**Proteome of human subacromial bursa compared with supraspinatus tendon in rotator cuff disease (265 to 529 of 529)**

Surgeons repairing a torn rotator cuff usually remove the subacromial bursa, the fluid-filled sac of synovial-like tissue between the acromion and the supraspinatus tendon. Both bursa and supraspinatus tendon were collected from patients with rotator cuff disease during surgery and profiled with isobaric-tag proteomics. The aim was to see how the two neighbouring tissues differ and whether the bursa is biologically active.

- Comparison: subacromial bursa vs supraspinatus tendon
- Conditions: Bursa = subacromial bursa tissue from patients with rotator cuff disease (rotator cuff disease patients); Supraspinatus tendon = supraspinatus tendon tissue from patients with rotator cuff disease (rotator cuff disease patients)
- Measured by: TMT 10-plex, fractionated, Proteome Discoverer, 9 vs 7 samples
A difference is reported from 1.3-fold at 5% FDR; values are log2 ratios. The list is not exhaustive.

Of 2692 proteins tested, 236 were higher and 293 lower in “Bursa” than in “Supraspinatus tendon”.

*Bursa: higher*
- ESAM — +0.9, 9/9 agree, q=0.02
- ADGRF5 — +0.9, 9/9 agree, q=0.009
- RPL28 — +0.9, 9/9 agree, q=0.02
- ASAH1 — +0.9, 7/9 agree, q=0.04
- TPP1 — +0.9, 9/9 agree, q=0.01
- PEX19 — +0.9, 9/9 agree, q=0.03
- TOM1L2 — +0.9, 8/9 agree, q=0.03
- LAMB2 — +0.9, 8/9 agree, q=0.02
- NDUFA3 — +0.8, 9/9 agree, q=0.02
- GCDH — +0.8, 8/9 agree, q=0.03
- LAMA4 — +0.8, 8/9 agree, q=0.04
- SIGLEC1 — +0.8, 9/9 agree, q=0.03
- MSRA — +0.8, 9/9 agree, q=0.02
- GGT5 — +0.8, 8/9 agree, q=0.01
- GNB1 — +0.8, 9/9 agree, q=0.006
- DLST — +0.8, 9/9 agree, q=0.02
- DLAT — +0.8, 8/9 agree, q=0.02
- ALDH3A2 — +0.8, 8/9 agree, q=0.03
- IDH3A — +0.8, 9/9 agree, q=0.01
- CLIC2 — +0.8, 9/9 agree, q=0.02
- IDH3B — +0.8, 8/9 agree, q=0.009
- NDUFB4 — +0.8, 8/9 agree, q=0.01
- CDH5 — +0.8, 9/9 agree, q=0.04
- TJP2 — +0.8, 9/9 agree, q=0.03
- STOM — +0.8, 8/9 agree, q=0.04
- EPB41L3 — +0.8, 9/9 agree, q=0.02
- FLNB — +0.8, 9/9 agree, q=0.01
- HSPD1 — +0.8, 8/9 agree, q=0.03
- IQGAP2 — +0.8, 9/9 agree, q=0.02
- CD163 — +0.8, 9/9 agree, q=0.04
- GPX4 — +0.8, 9/9 agree, q=0.02
- IBA57 — +0.8, 8/9 agree, q=0.04
- COX4I1 — +0.8, 9/9 agree, q=0.02
- DECR1 — +0.8, 9/9 agree, q=0.02
- ALDH4A1 — +0.8, 9/9 agree, q=0.02
- UQCRFS1 — +0.8, 9/9 agree, q=0.01
- SLC25A20 — +0.8, 8/9 agree, q=0.02
- KYAT3 — +0.8, 8/9 agree, q=0.04
- TST — +0.8, 9/9 agree, q=0.01
- ALDH1B1 — +0.8, 9/9 agree, q=0.02
- SUSD2 — +0.8, 9/9 agree, q=0.05
- TLN1 — +0.7, 9/9 agree, q=0.03
- MRPS22 — +0.7, 9/9 agree, q=0.04
- ALDH1L1 — +0.7, 8/9 agree, q=0.04
- PNP — +0.7, 8/9 agree, q=0.05
- APMAP — +0.7, 8/9 agree, q=0.04
- CAP2 — +0.7, 9/9 agree, q=0.04
- NDUFB3 — +0.7, 9/9 agree, q=0.01
- SQOR — +0.7, 9/9 agree, q=0.04
- PPA2 — +0.7, 9/9 agree, q=0.005
- ECH1 — +0.7, 9/9 agree, q=0.05
- PCK2 — +0.7, 9/9 agree, q=0.03
- WBP2 — +0.7, 9/9 agree, q=0.02
- A0A096LPI6 (Uncharacterized protein) — +0.7, 7/9 agree, q=0.05
- RRAS — +0.7, 8/9 agree, q=0.05
- AIFM1 — +0.7, 9/9 agree, q=0.03
- HSD17B10 — +0.7, 9/9 agree, q=0.02
- PRKAR2A — +0.7, 9/9 agree, q=0.005
- MDH1 — +0.7, 9/9 agree, q=0.01
- GNB2 — +0.7, 9/9 agree, q=0.01
- VCL — +0.7, 8/9 agree, q=0.04
- SNX6 — +0.7, 8/9 agree, q=0.008
- HSPA1B — +0.7, 9/9 agree, q=0.03
- IFIT3 — +0.7, 9/9 agree, q=0.04
- METTL7A — +0.7, 8/9 agree, q=0.02
- SMAP2 — +0.7, 9/9 agree, q=0.02
- AFG3L2 — +0.7, 8/9 agree, q=0.05
- PRDX2 — +0.6, 9/9 agree, q=0.03
- FAHD2B — +0.6, 8/9 agree, q=0.03
- IMMT — +0.6, 9/9 agree, q=0.03
- TOMM70 — +0.6, 9/9 agree, q=0.02
- DDX21 — +0.6, 8/9 agree, q=0.03
- SCP2 — +0.6, 9/9 agree, q=0.01
- ACADSB — +0.6, 9/9 agree, q=0.03
- GTF2I — +0.6, 9/9 agree, q=0.04
- CCDC93 — +0.6, 8/9 agree, q=0.02
- TRIP10 — +0.6, 9/9 agree, q=0.01
- HSPA9 — +0.6, 9/9 agree, q=0.01
- RUVBL1 — +0.6, 9/9 agree, q=0.009
- PARP1 — +0.6, 9/9 agree, q=0.04
- ATP5F1A — +0.6, 9/9 agree, q=0.02
- SORBS3 — +0.6, 9/9 agree, q=0.05
- MACROH2A1 — +0.6, 9/9 agree, q=0.04
- DBT — +0.6, 9/9 agree, q=0.04
- AFDN — +0.6, 9/9 agree, q=0.05
- BABAM1 — +0.6, 9/9 agree, q=0.02
- STXBP1 — +0.6, 9/9 agree, q=0.04
- PPP2R2A — +0.6, 9/9 agree, q=0.04
- ATP5F1B — +0.6, 9/9 agree, q=0.04
- SMARCA2 — +0.6, 8/9 agree, q=0.05
- AK2 — +0.6, 9/9 agree, q=0.02
- EHD4 — +0.5, 8/9 agree, q=0.04
- PLPBP — +0.5, 9/9 agree, q=0.02
- UBE2I — +0.5, 9/9 agree, q=0.03
- MNDA — +0.5, 9/9 agree, q=0.03
- SUPT5H — +0.5, 9/9 agree, q=0.04
- EPS8 — +0.5, 9/9 agree, q=0.05
- HNRNPU — +0.5, 8/9 agree, q=0.04
- CLPB — +0.5, 9/9 agree, q=0.04
- RUVBL2 — +0.5, 9/9 agree, q=0.04
- SNU13 — +0.5, 8/9 agree, q=0.04
- ARHGEF7 — +0.4, 9/9 agree, q=0.03
- ANP32B — +0.4, 8/9 agree, q=0.05
- PSMD10 — +0.4, 9/9 agree, q=0.04

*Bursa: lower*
- C1R — -1.3, 9/9 agree, q=0.007
- RBP4 — -1.3, 8/9 agree, q=0.01
- ITIH3 — -1.3, 9/9 agree, q=0.02
- PPIC — -1.3, 9/9 agree, q=0.01
- TGFBI — -1.3, 9/9 agree, q=0.04
- IGHV1-2 — -1.3, 8/9 agree, q=0.03
- CFD — -1.3, 7/9 agree, q=0.03
- EFEMP2 — -1.3, 9/9 agree, q=0.004
- C1S — -1.3, 9/9 agree, q=0.003
- IGHG2 — -1.2, 8/9 agree, q=0.03
- A0A0J9YY99 (Ig-like domain-containing protein) — -1.2, 8/9 agree, q=0.04
- C3 — -1.2, 9/9 agree, q=0.009
- APCS — -1.2, 8/9 agree, q=0.02
- SPON1 — -1.2, 9/9 agree, q=0.02
- TIMP1 — -1.2, 9/9 agree, q=0.005
- LTBP2 — -1.2, 8/9 agree, q=0.01
- C4BPB — -1.2, 9/9 agree, q=0.05
- IGKV2D-24 — -1.2, 8/9 agree, q=0.03
- IGHA1 — -1.2, 9/9 agree, q=0.04
- MT2A — -1.2, 8/9 agree, q=0.03
- HPX — -1.2, 8/9 agree, q=0.04
- ENO2 — -1.2, 9/9 agree, q=0.004
- SERPINA1 — -1.2, 9/9 agree, q=0.009
- CFI — -1.2, 9/9 agree, q=0.005
- MIF — -1.2, 9/9 agree, q=0.004
- SELENOP — -1.2, 9/9 agree, q=0.0006
- CP — -1.2, 8/9 agree, q=0.03
- ALB — -1.2, 8/9 agree, q=0.04
- CIRBP — -1.2, 8/9 agree, q=0.04
- F13B — -1.2, 8/9 agree, q=0.02
- IGHV3OR16-9 — -1.2, 8/9 agree, q=0.05
- ITIH4 — -1.2, 9/9 agree, q=0.02
- PGAM1 — -1.2, 9/9 agree, q=0.01
- LYZ — -1.2, 9/9 agree, q=0.003
- C4A — -1.1, 9/9 agree, q=0.005
- KERA — -1.1, 9/9 agree, q=0.04
- SERPINF2 — -1.1, 9/9 agree, q=0.004
- LOXL2 — -1.1, 9/9 agree, q=0.02
- THSD4 — -1.1, 9/9 agree, q=0.02
- ITIH1 — -1.1, 9/9 agree, q=0.01
- CD276 — -1.1, 8/9 agree, q=0.04
- COL6A1 — -1.1, 9/9 agree, q=0.02
- AGT — -1.1, 9/9 agree, q=0.005
- C4B — -1.1, 9/9 agree, q=0.004
- SRPX2 — -1.1, 9/9 agree, q=0.04
- CADM1 — -1.1, 9/9 agree, q=0.004
- INF2 — -1.1, 9/9 agree, q=0.03
- P4HA2 — -1.1, 9/9 agree, q=0.01
- COL6A2 — -1.1, 9/9 agree, q=0.03
- CTSK — -1.1, 9/9 agree, q=0.002
- ANGPTL5 — -1.1, 9/9 agree, q=0.03
- MMP14 — -1.1, 9/9 agree, q=0.02
- CPXM1 — -1.1, 9/9 agree, q=0.004
- EEF1D — -1.1, 9/9 agree, q=0.004
- COL3A1 — -1.0, 9/9 agree, q=0.002
- UBQLN2 — -1.0, 9/9 agree, q=0.007
- MYO1D — -1.0, 9/9 agree, q=0.007
- APOB — -1.0, 9/9 agree, q=0.03
- IGLV3-10 — -1.0, 9/9 agree, q=0.02
- PRG4 — -1.0, 8/9 agree, q=0.04
- C7 — -1.0, 8/9 agree, q=0.01
- RCN3 — -1.0, 9/9 agree, q=0.005
- APOC4-APOC2 — -1.0, 8/9 agree, q=0.04
- LTBP3 — -1.0, 9/9 agree, q=0.04
- COL6A3 — -1.0, 9/9 agree, q=0.02
- DENR — -1.0, 8/9 agree, q=0.01
- RPL38 — -1.0, 9/9 agree, q=0.005
- IGFALS — -1.0, 9/9 agree, q=0.01
- TNPO1 — -0.9, 9/9 agree, q=0.003
- COL5A2 — -0.9, 8/9 agree, q=0.01
- APOA2 — -0.9, 9/9 agree, q=0.04
- FAM3C — -0.9, 9/9 agree, q=0.03
- COL16A1 — -0.9, 9/9 agree, q=0.004
- OLFML3 — -0.9, 9/9 agree, q=0.003
- PON1 — -0.9, 9/9 agree, q=0.005
- PLIN2 — -0.9, 8/9 agree, q=0.02
- MT1X — -0.9, 8/9 agree, q=0.04
- PYCR1 — -0.9, 9/9 agree, q=0.03
- CD109 — -0.9, 9/9 agree, q=0.05
- SAA2-SAA4 — -0.9, 9/9 agree, q=0.01
- KLKB1 — -0.9, 9/9 agree, q=0.007
- HABP2 — -0.9, 7/9 agree, q=0.04
- GPX7 — -0.9, 9/9 agree, q=0.01
- PROS1 — -0.9, 9/9 agree, q=0.03
- APP — -0.9, 9/9 agree, q=0.007
- ANGPTL2 — -0.9, 8/9 agree, q=0.02
- AMPH — -0.9, 9/9 agree, q=0.003
- PLXDC2 — -0.9, 9/9 agree, q=0.004
- CCDC80 — -0.8, 9/9 agree, q=0.02
- NAGA — -0.8, 9/9 agree, q=0.01
- HTRA3 — -0.8, 8/9 agree, q=0.04
- BOD1L1 — -0.8, 9/9 agree, q=0.03
- EXOC1 — -0.8, 9/9 agree, q=0.02
- FAP — -0.8, 9/9 agree, q=0.03
- ANXA4 — -0.8, 8/9 agree, q=0.02
- MARCKS — -0.8, 9/9 agree, q=0.02
- GPNMB — -0.8, 8/9 agree, q=0.02
- HMGA1 — -0.8, 9/9 agree, q=0.01
- IGHV3-72 — -0.8, 7/9 agree, q=0.03
- PFKL — -0.8, 9/9 agree, q=0.05
- DCTD — -0.8, 9/9 agree, q=0.01
- AP3S1 — -0.8, 9/9 agree, q=0.002
- SEPT5 — -0.8, 9/9 agree, q=0.007
- APOC3 — -0.8, 8/9 agree, q=0.02
- BLOC1S1 — -0.8, 9/9 agree, q=0.02
- CCDC124 — -0.8, 8/9 agree, q=0.03
- TPI1 — -0.7, 9/9 agree, q=0.02
- SERPINH1 — -0.7, 9/9 agree, q=0.03
- ENO1 — -0.7, 8/9 agree, q=0.04
- PSD3 — -0.7, 9/9 agree, q=0.03
- DPP4 — -0.7, 9/9 agree, q=0.02
- RBM3 — -0.7, 8/9 agree, q=0.03
- PLIN3 — -0.7, 8/9 agree, q=0.03
- PSMB5 — -0.7, 8/9 agree, q=0.02
- FKBP7 — -0.7, 9/9 agree, q=0.009
- NPEPPS — -0.7, 8/9 agree, q=0.02
- UBE2L6 — -0.7, 9/9 agree, q=0.03
- PRDX4 — -0.7, 9/9 agree, q=0.02
- ENAH — -0.7, 8/9 agree, q=0.05
- SERPINE2 — -0.7, 9/9 agree, q=0.03
- PDLIM4 — -0.7, 9/9 agree, q=0.006
- FNDC1 — -0.7, 7/9 agree, q=0.04
- TMEM263 — -0.7, 9/9 agree, q=0.01
- ARF6 — -0.7, 8/9 agree, q=0.03
- F9 — -0.7, 9/9 agree, q=0.03
- CETN2 — -0.7, 9/9 agree, q=0.02
- ABCF1 — -0.7, 9/9 agree, q=0.03
- PLS3 — -0.7, 9/9 agree, q=0.02
- FKBP14 — -0.7, 9/9 agree, q=0.01
- HMCN1 — -0.7, 9/9 agree, q=0.02
- XPNPEP1 — -0.7, 8/9 agree, q=0.02
- ATP6V1G1 — -0.7, 8/9 agree, q=0.04
- EPS8L2 — -0.6, 8/9 agree, q=0.04
- CTTN — -0.6, 9/9 agree, q=0.04
- FKBP10 — -0.6, 9/9 agree, q=0.03
- CAPG — -0.6, 9/9 agree, q=0.03
- PSMD12 — -0.6, 9/9 agree, q=0.03
- AP1M1 — -0.6, 9/9 agree, q=0.04
- GAPDH — -0.6, 8/9 agree, q=0.02
- RBMX — -0.6, 9/9 agree, q=0.02
- IGHV3-15 — -0.6, 8/9 agree, q=0.02
- ARSB — -0.6, 8/9 agree, q=0.03
- VCAM1 — -0.6, 9/9 agree, q=0.02
- PTGDS — -0.6, 9/9 agree, q=0.01
- ALDOC — -0.6, 9/9 agree, q=0.04
- P3H3 — -0.6, 9/9 agree, q=0.02
- GAA — -0.5, 8/9 agree, q=0.02
- NAP1L1 — -0.5, 9/9 agree, q=0.03
- GSN — -0.5, 9/9 agree, q=0.03
- EWSR1 — -0.5, 9/9 agree, q=0.04
- CBFB — -0.5, 8/9 agree, q=0.04
- PDIA3 — -0.5, 9/9 agree, q=0.04
- LNPK — -0.5, 9/9 agree, q=0.02
- MXRA8 — -0.5, 8/9 agree, q=0.03
- PRRC1 — -0.5, 9/9 agree, q=0.04
- ZC2HC1A — -0.5, 8/9 agree, q=0.03
- PTGFRN — -0.4, 9/9 agree, q=0.04
- ACTL6A — -0.4, 9/9 agree, q=0.02
- ARFGAP1 — -0.4, 9/9 agree, q=0.02
- CLIP2 — -0.4, 9/9 agree, q=0.03
- BAG2 — -0.4, 9/9 agree, q=0.03